# miga-1 (MItoGuArdin homolog), Caenorhabditis elegans

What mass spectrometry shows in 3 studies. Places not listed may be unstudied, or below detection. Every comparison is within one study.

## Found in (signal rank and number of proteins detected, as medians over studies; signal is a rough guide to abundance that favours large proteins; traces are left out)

gonad: no. 1900 of 2700 (1 study)
whole animal: no. 2900 of 5500 (2 studies, 2500 to 3300)

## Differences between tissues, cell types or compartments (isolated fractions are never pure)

Caenorhabditis elegans; gonad vs intestine, tissue pooled from five worms: 6x higher (n=4)